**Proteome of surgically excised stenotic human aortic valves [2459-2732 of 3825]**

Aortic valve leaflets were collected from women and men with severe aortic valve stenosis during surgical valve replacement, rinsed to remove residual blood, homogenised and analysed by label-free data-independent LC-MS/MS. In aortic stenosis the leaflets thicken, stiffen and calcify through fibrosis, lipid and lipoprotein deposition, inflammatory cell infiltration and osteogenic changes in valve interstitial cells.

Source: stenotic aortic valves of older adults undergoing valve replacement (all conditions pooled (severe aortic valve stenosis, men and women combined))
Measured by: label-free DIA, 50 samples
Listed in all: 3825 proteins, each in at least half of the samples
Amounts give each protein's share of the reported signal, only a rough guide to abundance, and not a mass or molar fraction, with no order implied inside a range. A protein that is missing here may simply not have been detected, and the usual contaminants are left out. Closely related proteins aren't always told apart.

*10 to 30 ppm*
gene	description
ABI1	Abl interactor 1
ADAM10	Disintegrin and metalloproteinase domain-containing protein 10
ADAR	Double-stranded RNA-specific adenosine deaminase
ADPRS	ADP-ribosylhydrolase ARH3
AP1M1	AP-1 complex subunit mu-1
ARFGAP3	ADP-ribosylation factor GTPase-activating protein 3
ARL6IP1	ADP-ribosylation factor-like protein 6-interacting protein 1
ATL1	Atlastin-1
B4GALT1	Beta-1,4-galactosyltransferase 1
C11orf68	UPF0696 protein C11orf68
CASP7	Caspase-7
CCL14	C-C motif chemokine 14
CDK4	Cyclin-dependent kinase 4
CELF2	CUGBP Elav-like family member 2
CHMP6	Charged multivesicular body protein 6
CKM	Creatine kinase M-type
CLPTM1	Putative lipid scramblase CLPTM1
COLEC11	Collectin-11
CXCL16	C-X-C motif chemokine 16
CYP4X1	Cytochrome P450 4X1
DCUN1D1	DCN1-like protein 1
DENND10/DENND10P1	DENN domain-containing protein 10
DNAJB2	DnaJ homolog subfamily B member 2
DNAJC11	DnaJ homolog subfamily C member 11
DPP4	Dipeptidyl peptidase 4
DPP9	Dipeptidyl peptidase 9
DRG2	Developmentally-regulated GTP-binding protein 2
EHD3	EH domain-containing protein 3
EIF2A	Eukaryotic translation initiation factor 2A
EIF2B1	Translation initiation factor eIF2B subunit alpha
EPB41	Protein 4.1
EXOC8	Exocyst complex component 8
EXT1	Exostosin-1
FDX1	Adrenodoxin, mitochondrial
FST	Follistatin
GPC4	Glypican-4
GPS1	COP9 signalosome complex subunit 1
GSK3B	Glycogen synthase kinase-3 beta
HMGB2	High mobility group protein B2
HOOK3	Protein Hook homolog 3
IGKV1D-37/IGKV1-37	Probable non-functional immunoglobulinn kappa variable 1D-37
IGLV3-25	Immunoglobulin lambda variable 3-25
ISG15	Ubiquitin-like protein ISG15
ITSN1	Intersectin-1
KPNA4	Importin subunit alpha-3
MAP1S	Microtubule-associated protein 1S
MAPK14	Mitogen-activated protein kinase 14
MAPT	Microtubule-associated protein tau
MUSTN1	Musculoskeletal embryonic nuclear protein 1
MX1	Interferon-induced GTP-binding protein Mx1
NASP	Nuclear autoantigenic sperm protein
NIPSNAP1	Protein NipSnap homolog 1
NPC1	NPC intracellular cholesterol transporter 1
NQO1	NAD(P)H dehydrogenase [quinone] 1
NSDHL	Sterol-4-alpha-carboxylate 3-dehydrogenase, decarboxylating
NUDCD3	NudC domain-containing protein 3
PDE12	2',5'-phosphodiesterase 12
PDE6D	Retinal rod rhodopsin-sensitive cGMP 3',5'-cyclic phosphodiesterase subunit delta
PDP1	[Pyruvate dehydrogenase [acetyl-transferring]]-phosphatase 1, mitochondrial
PIGT	GPI-anchor transamidase component PIGT
PKIG	cAMP-dependent protein kinase inhibitor gamma
PLAA	Phospholipase A-2-activating protein
PLEK	Pleckstrin
PLEKHA5	Pleckstrin homology domain-containing family A member 5
PLOD3	Multifunctional procollagen lysine hydroxylase and glycosyltransferase LH3
PODNL1	Podocan-like protein 1
PPFIBP1	Liprin-beta-1
PPID	Peptidyl-prolyl cis-trans isomerase D
PTMA	Prothymosin alpha
PTPN1	Tyrosine-protein phosphatase non-receptor type 1
PTPRG	Receptor-type tyrosine-protein phosphatase gamma
RTN3	Reticulon-3
RUFY1	RUN and FYVE domain-containing protein 1
RYR3	Ryanodine receptor 3
SCAMP1	Secretory carrier-associated membrane protein 1
SCARF2	Scavenger receptor class F member 2
SEL1L	Protein sel-1 homolog 1
SHTN1	Shootin-1
SLC25A13	Electrogenic aspartate/glutamate antiporter SLC25A13, mitochondrial
SLC27A1	Long-chain fatty acid transport protein 1
SMAP2	Stromal membrane-associated protein 2
SNRPC	U1 small nuclear ribonucleoprotein C
SORD	Sorbitol dehydrogenase
SORT1	Sortilin
SYNGR2	Synaptogyrin-2
TATDN1	Deoxyribonuclease TATDN1
TBCEL	Tubulin-specific chaperone cofactor E-like protein
TIGAR	Fructose-2,6-bisphosphatase TIGAR
TIMM9	Mitochondrial import inner membrane translocase subunit Tim9
TMEM119	Transmembrane protein 119
TNFAIP6	Tumor necrosis factor-inducible gene 6 protein
TOMM70	Mitochondrial import receptor subunit TOM70
TPR	Nucleoprotein TPR
TRAP1	Heat shock protein 75 kDa, mitochondrial
TSFM	Elongation factor Ts, mitochondrial
TUBG2/TUBG1	Tubulin gamma-2 chain
UMPS	Uridine 5'-monophosphate synthase
USP9Y/USP9X	Ubiquitin carboxyl-terminal hydrolase 9Y
VPS4B	Vacuolar protein sorting-associated protein 4B
WDR91	WD repeat-containing protein 91

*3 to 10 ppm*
symbol	protein
ABHD12	Lysophosphatidylserine lipase ABHD12
ABLIM1	Actin-binding LIM protein 1
ACAP2	Arf-GAP with coiled-coil, ANK repeat and PH domain-containing protein 2
ACP2	Lysosomal acid phosphatase
ACSL4	Long-chain-fatty-acid--CoA ligase 4
ACTL6A	Actin-like protein 6A
ADAM17	Disintegrin and metalloproteinase domain-containing protein 17
ADAMDEC1	ADAM DEC1
ADAMTSL3	ADAMTS-like protein 3
ADISSP	Adipose-secreted signaling protein
AGO2	Protein argonaute-2
ANGPTL4	Angiopoietin-related protein 4
ANK3	Ankyrin-3
ANKH	Mineralization regulator ANKH
API5	Apoptosis inhibitor 5
APIP	Methylthioribulose-1-phosphate dehydratase
APP	Amyloid-beta precursor protein
ARFGAP2	ADP-ribosylation factor GTPase-activating protein 2
ARHGAP18	Rho GTPase-activating protein 18
ARHGEF1	Rho guanine nucleotide exchange factor 1
ATP6V1F	V-type proton ATPase subunit F
ATXN2L	Ataxin-2-like protein
B3GAT3	Galactosylgalactosylxylosylprotein 3-beta-glucuronosyltransferase 3
BRK1	Protein BRICK1
CACYBP	Calcyclin-binding protein
CAMP	Cathelicidin antimicrobial peptide
CAPN7	Calpain-7
CAPS	Calcyphosin
CARM1	Histone-arginine methyltransferase CARM1
CASP6	Caspase-6
CCL16	C-C motif chemokine 16
CDK5RAP3	CDK5 regulatory subunit-associated protein 3
CDKN1B	Cyclin-dependent kinase inhibitor 1B
CHMP4A	Charged multivesicular body protein 4a
CMBL	Carboxymethylenebutenolidase homolog
COASY	Bifunctional coenzyme A synthase
COMMD5	COMM domain-containing protein 5
COMMD9	COMM domain-containing protein 9
COPS8	COP9 signalosome complex subunit 8
CPVL	Probable serine carboxypeptidase CPVL
CRELD2	Protein disulfide isomerase CRELD2
CYB5R2	NADH-cytochrome b5 reductase 2
DBT	Lipoamide acyltransferase component of branched-chain alpha-keto acid dehydrogenase complex, mitochondrial
DCTN6	Dynactin subunit 6
DGLUCY	D-glutamate cyclase, mitochondrial
DIAPH1	Protein diaphanous homolog 1
DNAJA2	DnaJ homolog subfamily A member 2
DOK2	Docking protein 2
DTYMK	Thymidylate kinase
DUSP23	Dual specificity protein phosphatase 23
ECI2	Enoyl-CoA delta isomerase 2
EEF1E1	Eukaryotic translation elongation factor 1 epsilon-1
EIF3L	Eukaryotic translation initiation factor 3 subunit L
EIF4B	Eukaryotic translation initiation factor 4B
ELMO1	Engulfment and cell motility protein 1
ELMOD2	ELMO domain-containing protein 2
EML3	Echinoderm microtubule-associated protein-like 3
EPM2AIP1	EPM2A-interacting protein 1
FAHD2B/FAHD2A	Oxaloacetate tautomerase FAHD2B, mitochondrial
FARP1	FERM, ARHGEF and pleckstrin domain-containing protein 1
FKBP8	Peptidyl-prolyl cis-trans isomerase FKBP8
GALNT1	Polypeptide N-acetylgalactosaminyltransferase 1
GDF6	Growth/differentiation factor 6
GFPT1	Glutamine--fructose-6-phosphate aminotransferase [isomerizing] 1
GNAI1	Guanine nucleotide-binding protein G(i) subunit alpha-1
GNAO1	Guanine nucleotide-binding protein G(o) subunit alpha
HK3	Hexokinase-3
HMGN5	High mobility group nucleosome-binding domain-containing protein 5
IFI30	Gamma-interferon-inducible lysosomal thiol reductase
IFT27	Intraflagellar transport protein 27 homolog
IGKV1-13/IGKV1D-13	Immunoglobulin kappa variable 1-13
IL18	Interleukin-18
INHBE	Inhibin beta E chain
INPP1	Inositol polyphosphate 1-phosphatase
IQGAP2	Ras GTPase-activating-like protein IQGAP2
IRGQ	Immunity-related GTPase family Q protein
KLC1	Kinesin light chain 1
LACTB2	Endoribonuclease LACTB2
LGALS9	Galectin-9
LHFPL2	LHFPL tetraspan subfamily member 2 protein
LHPP	Phospholysine phosphohistidine inorganic pyrophosphate phosphatase
LSAMP	Limbic system-associated membrane protein
MACROD1	ADP-ribose glycohydrolase MACROD1
MACROH2A2	Core histone macro-H2A.2
MAN2C1	Alpha-mannosidase 2C1
MARCO	Macrophage receptor MARCO
MCU	Calcium uniporter protein, mitochondrial
MELTF	Melanotransferrin
METRN	Meteorin
MICAL2	[F-actin]-monooxygenase MICAL2
MMP12	Macrophage metalloelastase
MNDA	Myeloid cell nuclear differentiation antigen
MSI2	RNA-binding protein Musashi homolog 2
MSRA	Mitochondrial peptide methionine sulfoxide reductase
MTMR6	Phosphatidylinositol-3,5-bisphosphate 3-phosphatase MTMR6
MTMR9	Myotubularin-related protein 9
MTX2	Metaxin-2
MYOC	Myocilin
NCKAP1	Nck-associated protein 1
NDUFB5	NADH dehydrogenase [ubiquinone] 1 beta subcomplex subunit 5, mitochondrial
NDUFS7	NADH dehydrogenase [ubiquinone] iron-sulfur protein 7, mitochondrial
NFIB	Nuclear factor 1 B-type
NIPSNAP2	Protein NipSnap homolog 2
NLN	Neurolysin, mitochondrial
NMI	N-myc-interactor
NMT1	Glycylpeptide N-tetradecanoyltransferase 1
NRM	Nurim
NUBP2	Cytosolic Fe-S cluster assembly factor NUBP2
NUDT16	U8 snoRNA-decapping enzyme
NUMBL	Numb-like protein
NUP93	Nuclear pore complex protein Nup93
OAS3	2'-5'-oligoadenylate synthase 3
OSTF1	Osteoclast-stimulating factor 1
PDCD5	Programmed cell death protein 5
PHLDA3	Pleckstrin homology-like domain family A member 3
PIN4	Peptidyl-prolyl cis-trans isomerase NIMA-interacting 4
PLXDC1	Plexin domain-containing protein 1
PMPCA	Mitochondrial-processing peptidase subunit alpha
POLR2C	DNA-directed RNA polymerase II subunit RPB3
PPM1B	Protein phosphatase 1B
PPME1	Protein phosphatase methylesterase 1
PPP1R12C	Protein phosphatase 1 regulatory subunit 12C
PPP1R14B	Protein phosphatase 1 regulatory subunit 14B
PSAT1	Phosphoserine aminotransferase
PTGES2	Prostaglandin E synthase 2
PUDP	Pseudouridine-5'-phosphatase
RAB11FIP5	Rab11 family-interacting protein 5
RAB4B	Ras-related protein Rab-4B
RAB6D/RAB6C	Ras-related protein Rab-6D
RABEP2	Rab GTPase-binding effector protein 2
RABGGTA	Geranylgeranyl transferase type-2 subunit alpha
RBBP7	Histone-binding protein RBBP7
RBM12	RNA-binding protein 12
RIPK1	Receptor-interacting serine/threonine-protein kinase 1
ROBO1	Roundabout homolog 1
RPL8	Large ribosomal subunit protein uL2
RPS26P11/RPS26	Putative ribosomal protein eS26-like
RRAGC	Ras-related GTP-binding protein C
SAR1B	Small COPII coat GTPase SAR1B
SCFD1	Sec1 family domain-containing protein 1
SELENOF	Selenoprotein F
SELL	L-selectin
SF3A1	Splicing factor 3A subunit 1
SF3B1	Splicing factor 3B subunit 1
SHPK	Sedoheptulokinase
SIGLEC1	Sialoadhesin
SKIC3	Superkiller complex protein 3
SLC25A20	Mitochondrial carnitine/acylcarnitine carrier protein
SLC9A9	Sodium/hydrogen exchanger 9
SMIM20	Small integral membrane protein 20
SNED1	Sushi, nidogen and EGF-like domain-containing protein 1
STARD10	START domain-containing protein 10
TACC1	Transforming acidic coiled-coil-containing protein 1
TAP1	Antigen peptide transporter 1
TBC1D17	TBC1 domain family member 17
TBC1D9B	TBC1 domain family member 9B
TFAM	Transcription factor A, mitochondrial
TIAL1	Nucleolysin TIAR
TIMM8A	Mitochondrial import inner membrane translocase subunit Tim8 A
TM9SF4	Transmembrane 9 superfamily member 4
TMED1	Transmembrane emp24 domain-containing protein 1
TNS3	Tensin-3
TSG101	Tumor susceptibility gene 101 protein
TSPAN31	Tetraspanin-31
TTC38	Tetratricopeptide repeat protein 38
TUBB1	Tubulin beta-1 chain
UACA	Uveal autoantigen with coiled-coil domains and ankyrin repeats
UBAP2L	Ubiquitin-associated protein 2-like
UBL4A	Ubiquitin-like protein 4A
UNC119B/UNC119	Protein unc-119 homolog B
VAMP7	Vesicle-associated membrane protein 7
VKORC1L1	Vitamin K epoxide reductase complex subunit 1-like protein 1
WASH2P/WASH4P/WASH3P/…	WAS protein family homolog 2
WIPI2	WD repeat domain phosphoinositide-interacting protein 2